== Trifunctional purine biosynthetic protein adenosine-3 (Gart) in Mus musculus (entries 1 to 228 of 456) ==

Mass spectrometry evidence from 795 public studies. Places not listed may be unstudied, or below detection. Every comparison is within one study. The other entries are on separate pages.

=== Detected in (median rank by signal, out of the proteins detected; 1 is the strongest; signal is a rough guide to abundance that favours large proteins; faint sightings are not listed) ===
gastruloids  no. 75 of 5000 (1 study)
blood progenitor cells  no. 98 of 8300 (1 study)
B16-F10 cells  no. 120 of 7400 (1 study)
MH22a cells  no. 110 of 6300 (1 study)
N9 microglia  no. 130 of 6300 (1 study)
CGR8 cells  no. 130 of 6000 (1 study)
NSC-34 cells  no. 140 of 6300 (1 study)
bone marrow inflammatory monocytes  no. 160 of 6700 (1 study)
LLC cells  no. 160 of 5500 (1 study)
preCFU-E bone marrow progenitors  no. 150 of 4400 (1 study)
retinal progenitor cells  no. 160 of 4700 (1 study)
Ba/F3 cells  no. 180 of 4900 (3 studies, 110 to 190)
embryo head  no. 220 of 7400 (1 study)
muscle satellite cells  no. 140 of 2700 (1 study)
LM3 cells  no. 200 of 5800 (1 study)
lymph node T cells  no. 220 of 7000 (1 study)
AML cells  no. 210 of 5600 (1 study)
neocortex  no. 200 of 5100 (1 study)
cytotoxic T cells  no. 230 of 6600 (5 studies, 150 to 320)
activated B cells  no. 260 of 7800 (2 studies, 240 to 270)
head  no. 220 of 5800 (1 study)
NCU10K cells  no. 190 of 3600 (1 study)
posterior presomitic mesoderm  no. 270 of 7400 (1 study)
anterior presomitic mesoderm  no. 280 of 7500 (1 study)
somites  no. 280 of 7500 (1 study)
spermatogonia  no. 250 of 5900 (2 studies, 110 to 380)
Hoxb8-FL cells  no. 170 of 2600 (1 study)
LSK hematopoietic stem and progenitor cells  no. 130 of 1500 (1 study)
pluripotent stem cells  no. 280 of 7000 (1 study)
preMegE bone marrow progenitors  no. 220 of 4200 (1 study)
embryonic stem cells  no. 240 of 4900 (26 studies, middle half 94 to 370)
activated splenocytes  no. 260 of 5000 (1 study)
B16 cells  no. 280 of 5600 (1 study)
activated CD4+ T cells  no. 260 of 4600 (2 studies, 210 to 310)
spermatocytes  no. 330 of 7000 (1 study)
pancreatic cancer organoids  no. 300 of 5100 (1 study)
KPK cells  no. 260 of 3700 (1 study)
spinal cord neural stem cells  no. 320 of 5400 (1 study)
reticulocytes  no. 200 of 2000 (1 study)
skin fibroblasts  no. 340 of 5400 (1 study)
T-cell blasts  no. 300 of 4100 (1 study)
pancreas  no. 390 of 7000 (3 studies, 350 to 800)
lineage-negative bone marrow cells  no. 300 of 4000 (1 study)
mIMCD-3 cells  no. 340 of 5100 (2 studies, 250 to 430)
bone marrow monocytes  no. 310 of 4100 (1 study)
MEF cells  no. 350 of 5100 (1 study)
lung tumor  no. 340 of 5000 (2 studies, 250 to 440)
bone marrow pro/pre-B cells  no. 320 of 4200 (1 study)
CD8+ T cells  no. 400 of 6500 (15 studies, middle half 200 to 560)
neuroblastoma tumor  no. 460 of 8200 (2 studies, 390 to 520)
spleen T cells  no. 290 of 3300 (1 study)
IMG microglial cells  no. 440 of 7700 (2 studies, 380 to 500)
pancreatic epithelial cells  no. 370 of 5400 (1 study)
MutuDC cells  no. 410 of 6400 (1 study)
MPC3 cells  no. 260 of 2500 (1 study)
fibroblasts  no. 420 of 6400 (2 studies, 320 to 520)
thymus  no. 500 of 7800 (3 studies, 460 to 700)
BMA3.1A7 cells  no. 420 of 5500 (1 study)
cortical neurons (Mus musculus with West Nile virus)  no. 400 of 4800 (1 study)
Th2 cells  no. 500 of 7200 (2 studies, 320 to 670)
BV-2 cells  no. 460 of 6000 (5 studies, 270 to 680)
CLU177 cells  no. 380 of 4100 (1 study)
ML-1 cells  no. 500 of 7000 (1 study)
T cells  no. 430 of 5100 (4 studies, 160 to 800)
neural stem cells  no. 390 of 4000 (3 studies, 280 to 960)
TtT/GF cells  no. 280 of 2000 (1 study)
iKras PDAC cells  no. 450 of 5100 (1 study)
B cells  no. 490 of 6000 (3 studies, 180 to 840)
lens  no. 360 of 3100 (2 studies)
lung fibroblasts  no. 550 of 7100 (1 study)
leukemia stem cells  no. 520 of 6100 (2 studies, 430 to 600)
immortalized macrophages  no. 400 of 3400 (2 studies, 300 to 500)
immortalized bone marrow-derived macrophages  no. 460 of 4400 (5 studies, 270 to 620)
Pfa1 cells  no. 450 of 4100 (1 study)
induced regulatory T cells  no. 440 of 3800 (1 study)
tenocytes  no. 570 of 6200 (1 study)
spleen  no. 580 of 6300 (12 studies, middle half 390 to 710)
pericytes  no. 520 of 5000 (1 study)
forearm bone  no. 590 of 6400 (1 study)
naive CD4+ T cells  no. 440 of 3500 (4 studies, 200 to 550)
naive CD8+ T cells  no. 520 of 4700 (2 studies, 470 to 570)
Pfa1 embryonic fibroblasts  no. 340 of 1900 (1 study)
rectus femoris muscle  no. 400 of 2700 (1 study)
femur  no. 610 of 6200 (1 study)
osteoclasts  no. 450 of 3400 (1 study)
lens fiber cells  no. 380 of 2300 (1 study)
right atrium  no. 600 of 5500 (2 studies, 550 to 650)
bone marrow  no. 540 of 4400 (4 studies, 450 to 1100)
pelvis  no. 640 of 6100 (1 study)
left atrium  no. 590 of 5300 (2 studies, 520 to 660)
nucleus pulposus  no. 540 of 4300 (1 study)
intestinal organoids  no. 560 of 4600 (3 studies, 470 to 1100)
ovary  no. 690 of 6900 (2 studies, 570 to 810)
muscle  no. 490 of 3500 (3 studies, 360 to 540)
Hoxb8 progenitor cells  no. 580 of 4800 (1 study)
hematopoietic progenitor cells  no. 690 of 6600 (1 study)
spinal cord stem cell cultures  no. 600 of 4900 (1 study)
CT26 cells  no. 390 of 2100 (1 study)
Neuro-2a cells  no. 710 of 6900 (3 studies, 480 to 2000)
cancer-associated fibroblasts  no. 640 of 5500 (1 study)
extensor digitorum longus muscle  no. 500 of 3400 (2 studies, 450 to 550)
fetal liver HSPCs  no. 530 of 3800 (1 study)
Th17 cells  no. 590 of 4600 (2 studies, 300 to 880)
liver endothelial cells  no. 560 of 4100 (1 study)
thalamus  no. 830 of 8800 (1 study)
RAW264.7 cells  no. 550 of 3800 (6 studies, 410 to 1100)
small cell lung cancer cells  no. 670 of 5700 (1 study)
embryonic cerebral cortex  no. 700 of 6200 (2 studies, 630 to 760)
NIH-3T3 cells  no. 580 of 4300 (9 studies, middle half 510 to 650)
neural progenitor cells  no. 430 of 2400 (3 studies, 260 to 500)
CD4+ T cells  no. 700 of 6100 (9 studies, middle half 590 to 760)
activated T cells  no. 430 of 2300 (1 study)
E0771 cells  no. 700 of 6000 (1 study)
embryonic fibroblasts  no. 630 of 4800 (26 studies, middle half 380 to 1000)
spleen B cells  no. 710 of 5900 (2 studies)
colon (Mus musculus with Citrobacter rodentium)  no. 640 of 4700 (1 study)
preosteoclasts  no. 700 of 5600 (1 study)
muscle-tendon junction  no. 550 of 3400 (1 study)
cortical astrocytes  no. 590 of 3900 (2 studies, 410 to 780)
kidney medullary cells  no. 620 of 4200 (1 study)
bone marrow neutrophils  no. 590 of 3700 (4 studies, 200 to 1300)
lung adenocarcinoma cells  no. 720 of 5500 (1 study)
pre-B cells  no. 530 of 3000 (2 studies, 240 to 820)
calvaria  no. 670 of 4600 (1 study)
bEnd.3 cells  no. 720 of 5300 (2 studies, 560 to 890)
AML12 cells  no. 630 of 4100 (3 studies, 390 to 910)
testis  no. 740 of 5200 (9 studies, middle half 560 to 910)
soleus muscle  no. 610 of 3500 (8 studies, middle half 500 to 850)
left ventricle  no. 710 of 4700 (6 studies, 520 to 980)
lung tumor-derived cells  no. 450 of 1800 (1 study)
skeletal muscle  no. 600 of 3200 (16 studies, middle half 480 to 870)
quadriceps muscle  no. 590 of 3100 (3 studies, 540 to 860)
ileum  no. 830 of 6100 (1 study)
J774A.1 cells (Mus musculus with Mycobacterium smegmatis)  no. 220 of 430 (1 study)
J774A.1 cells  no. 620 of 3200 (2 studies, 300 to 940)
diaphragm  no. 870 of 6100 (1 study)
distal colon  no. 860 of 6000 (1 study)
GT1-7 cells  no. 690 of 3700 (1 study)
RAW264.7 cells (Mus musculus with Streptococcus suis)  no. 600 of 2800 (1 study)
jejunum  no. 840 of 5400 (3 studies, 810 to 1600)
C2C12 cells  no. 890 of 6100 (2 studies, 550 to 1200)
lung neutrophils  no. 720 of 4000 (2 studies, 520 to 940)
natural killer cells  no. 790 of 4600 (2 studies, 750 to 840)
proximal colon  no. 910 of 5900 (1 study)
primary myoblasts  no. 840 of 5000 (2 studies, 770 to 910)
gastrocnemius muscle  no. 660 of 3100 (6 studies, 440 to 730)
tibialis anterior muscle  no. 520 of 1900 (4 studies, 510 to 1300)
cortical neurons  no. 840 of 4900 (9 studies, middle half 740 to 1400)
KP-1 cells  no. 730 of 3600 (1 study)
RIL-175 cells  no. 530 of 1900 (1 study)
Y1 cells  no. 720 of 3400 (1 study)
blastocyst  no. 810 of 4300 (4 studies, 520 to 980)
granulosa cells  no. 700 of 3200 (1 study)
right ventricle  no. 850 of 4800 (4 studies, 530 to 960)
inhibitory forebrain neurons  no. 760 of 3800 (1 study)
triceps brachii muscle  no. 550 of 2000 (1 study)
liver sinusoidal endothelial cells  no. 1000 of 6500 (1 study)
colon crypt stem cells  no. 500 of 1600 (1 study)
back skin  no. 760 of 3600 (1 study)
mammary tumor cells  no. 680 of 2800 (2 studies, 290 to 1100)
alveolar type 2 cells  no. 790 of 3700 (1 study)
hematopoietic stem cells  no. 510 of 1500 (3 studies, 370 to 1400)
heart left ventricle  no. 700 of 2900 (7 studies, 260 to 890)
colon epithelial cells  no. 890 of 4700 (5 studies, 160 to 1600)
thoracic aorta  no. 1200 of 7900 (1 study)
hepatocytes  no. 930 of 4900 (4 studies, 720 to 4500)
blood plasma  no. 650 of 2400 (1 study)
flexor digitorum brevis muscle  no. 550 of 1700 (1 study)
spinal cord macrophages  no. 1200 of 8400 (1 study)
cardiac outflow tract  no. 1100 of 6200 (1 study)
small intestine  no. 1000 of 6000 (2 studies, 850 to 1200)
splenic CD4+ T cells  no. 560 of 1700 (1 study)
tail tendon  no. 650 of 2300 (1 study)
bone marrow stromal cells  no. 390 of 800 (1 study)
cortical thymic epithelial cells  no. 740 of 2900 (1 study)
heart  no. 830 of 3600 (33 studies, middle half 550 to 1000)
cecum  no. 900 of 4200 (1 study)
heart infarct border zone  no. 740 of 2900 (1 study)
MIN6 cells  no. 1000 of 5600 (2 studies, 840 to 1300)
pancreatic cancer cells  no. 1200 of 7100 (1 study)
cardiac endothelial cells  no. 660 of 2100 (1 study)
cardiomyocytes  no. 900 of 3900 (2 studies, 720 to 1100)
gastric epithelial cells  no. 960 of 4400 (1 study)
sublingual gland  no. 900 of 3900 (1 study)
submandibular gland  no. 920 of 3900 (1 study)
podocytes  no. 1100 of 5500 (2 studies, 930 to 1300)
Hoxb8-derived macrophages  no. 1100 of 5100 (2 studies, 860 to 1300)
macrophages  no. 1100 of 5500 (2 studies)
intestine  no. 1300 of 7600 (3 studies, 410 to 2600)
glomeruli  no. 1500 of 9700 (1 study)
colon absorptive progenitor cells  no. 620 of 1600 (1 study)
peritoneal mast cells  no. 1100 of 4700 (1 study)
C2C12 myoblasts  no. 650 of 1700 (1 study)
reprogrammed hepatocytes  no. 970 of 3800 (1 study)
ventral tegmental area  no. 900 of 3200 (1 study)
sciatic nerve  no. 1200 of 5500 (6 studies, 350 to 1600)
midbrain  no. 1100 of 5100 (1 study)
stomach  no. 1400 of 7700 (3 studies, 1200 to 1700)
epididymal white adipose tissue  no. 1100 of 4800 (5 studies, 840 to 1700)
bone marrow-derived macrophages  no. 980 of 3600 (13 studies, middle half 490 to 1200)
colon  no. 950 of 3300 (12 studies, middle half 830 to 1400)
paw skin  no. 1400 of 6900 (2 studies, 1300 to 1500)
cortex  no. 1200 of 5400 (2 studies, 900 to 1500)
prefrontal cortex  no. 1200 of 5600 (4 studies, 440 to 1300)
olfactory bulb  no. 1000 of 3600 (3 studies, 940 to 2000)
Paneth cells  no. 1100 of 4600 (1 study)
intestinal crypts  no. 1000 of 3800 (2 studies, 860 to 1200)
marginal zone B cells  no. 1200 of 4900 (1 study)
splenic marginal zone B cells  no. 1200 of 4900 (1 study)
peritoneal exudate cells  no. 1200 of 4700 (1 study)
forebrain  no. 1500 of 7600 (1 study)
cultured microglia  no. 1400 of 7000 (1 study)
muscle stem cells  no. 1300 of 5900 (2 studies, 1000 to 1600)
alveolar macrophages  no. 1100 of 4000 (1 study)
3T3-L1 adipocytes  no. 950 of 3000 (1 study)
lung  no. 1300 of 5700 (19 studies, middle half 750 to 1800)
brown adipose tissue  no. 1200 of 4600 (9 studies, middle half 710 to 1600)
hepatoma cells  no. 1600 of 8600 (1 study)
large intestine  no. 1500 of 7300 (1 study)
synovial fluid  no. 800 of 2000 (1 study)
kidney glomerulus  no. 1700 of 8800 (1 study)
Paneth cells (Mus musculus with Salmonella enterica)  no. 1200 of 4600 (1 study)
liver  no. 1300 of 4800 (83 studies, middle half 930 to 1600)
cochlea  no. 660 of 1300 (1 study)
cortical cultures (Mus musculus with Human alphaherpesvirus 1)  no. 1200 of 4100 (1 study)
retina  no. 1300 of 4400 (13 studies, middle half 960 to 2000)
dorsal root ganglion macrophages  no. 810 of 1900 (1 study)
intestinal epithelial cells  no. 1600 of 7300 (1 study)